**Sus scrofa TAGLN3 (Transgelin-3)**

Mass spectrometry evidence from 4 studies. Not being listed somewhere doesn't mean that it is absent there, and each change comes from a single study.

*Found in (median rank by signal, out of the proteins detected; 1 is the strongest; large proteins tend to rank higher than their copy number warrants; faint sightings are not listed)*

- cerebral cortex; rank 170 of 4600 (1 study)
- caudate nucleus; rank 240 of 5100 (1 study)
- longissimus dorsi muscle; rank 3100 of 5100 (1 study)
- pituitary gland; rank 3700 of 6400 (1 study)

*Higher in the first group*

- Duchenne muscular dystrophy model (DMD exon 52 deletion) vs wild type [skeletal muscle (tibialis cranialis) of 3.5-month-old pigs]: 2.5× (n=3)

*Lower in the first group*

- 6 months vs 0 months old, large-body Lijiang pigs [longissimus dorsi muscle of large-body Lijiang pigs]: 2.8× (n=3)